Title: Polar metabolites of untreated Plasmodium falciparum 3D7-infected human red blood cells

Red blood cells infected with the 3D7 strain of the malaria parasite Plasmodium falciparum were purified and kept without drug. The pelleted cells were extracted in cold methanol, and polar metabolites were measured by reversed-phase LC-MS in negative mode. The extract combines the host red cell with the parasite growing inside it.

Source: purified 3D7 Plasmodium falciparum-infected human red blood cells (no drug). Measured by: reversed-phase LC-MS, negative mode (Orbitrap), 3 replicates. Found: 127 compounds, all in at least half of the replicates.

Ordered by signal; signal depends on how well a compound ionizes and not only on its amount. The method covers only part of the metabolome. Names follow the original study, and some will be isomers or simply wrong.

Rank	Name
1	Glutamic acid
2	Aspartic acid
3	dGTP or ATP
4	2,3-Bisphosphoglyceric acid
5	Malic acid
6	Glutathione
7	Leucine
8	Glutathione disulfide
9	Pro-Asp
10	UTP
11	Cytidine
12	Isoleucine
13	Succinic acid or Methylmalonic acid
14	Glutamine
15	Phenylalanine
16	NAD+
17	Tyrosine
18	Valine
19	Glycerol 3-phosphate
20	CDP-ethanolamine
21	Fructose 6-phosphate
22	2-Oxoglutaric acid
23	Pyruvic acid
24	4-Phosphopantothenic acid
25	3-Phosphoglyceric acid
26	dGDP or ADP
27	Fructose 1,6-bisphosphate
28	UDP-glucose
29	Citric acid or Isocitric acid
30	UMP
31	Maleic acid
32	N-Carbamoylaspartic acid
33	Gluconic acid
34	GTP
35	CTP
36	Hypoxanthine
37	UDP-N-acetylglucosamine
38	NADP+
39	dTTP
40	6-Phosphogluconic acid
41	Methionine
42	Pipecolic acid
43	Hexose
44	Ribose 5-phosphate
45	Dihydroxyacetone phosphate
46	IMP
47	Asparagine
48	GABA
49	Pro-Glu
50	Phosphoserine
51	Proline
52	S-Adenosylhomocysteine
53	GMP
54	Threonine or Homoserine
55	Tryptophan
56	dGMP or AMP
57	Fumaric acid
58	UDP
59	dATP
60	Phosphoenolpyruvic acid
61	Ribose phosphate
62	Inosine
63	Asp-Leu-His
64	Sedoheptulose 1-phosphate or Sedoheptulose 7-phosphate
65	Hydroxyproline or Aminolevulinic acid
66	CMP
67	dCTP
68	N-Acetylalanine
69	Sedoheptulose 1,7-bisphosphate
70	Thiamine
71	Citramalic acid
72	Ser-Asp
73	N-Acetylglutamic acid
74	Lysine
75	Ribulose 5-phosphate
76	GDP
77	Histidine
78	Alanine or Sarcosine
79	Pro-Glu-Glu
80	4-Pyridoxic acid
81	Aconitic acid
82	Octulose bisphosphate
83	Ser-Asp-Leu
84	CDP
85	Adenine
86	Nicotinic acid
87	Dihydroorotic acid
88	Guanine
89	N-Acetylornithine
90	Folic acid
91	Pro-Val-Asn-Phe
92	UDP-glucuronic acid
93	Orotic acid
94	Xanthosine
95	Acetyllysine
96	Leu-Asp
97	NADPH
98	PRPP
99	Octulose phosphate
100	dTDP
101	Pantothenic acid
102	Guanosine
103	ADP-glucose
104	N-Acetylglucosamine 1-phosphate or N-Acetylglucosamine 6-phosphate
105	N-Acetylaspartic acid
106	Val-Asp
107	dCMP
108	His-Val-Asp-Asp
109	CDP-choline
110	Ser-Ile-Asp
111	Acetyl-CoA
112	Pro-Glu-Glu-Lys
113	FAD
114	dCDP
115	N-Acetylglutamine
116	XMP
117	CoA
118	Argininosuccinic acid
119	Asp-Leu-Ser
120	dAMP
121	Orotidine 5'-monophosphate
122	NADH
123	dTMP
124	Anthranilic acid
125	FMN
126	Riboflavin
127	Glucaric acid

Glutamic acid, aspartic acid, ATP and 2,3-bisphosphoglyceric acid lead the list. 2,3-Bisphosphoglyceric acid and glutathione are characteristic red-cell metabolites, which points to a large host contribution. Free amino acids and short peptides such as Pro-Asp probably reflect the parasite's digestion of haemoglobin.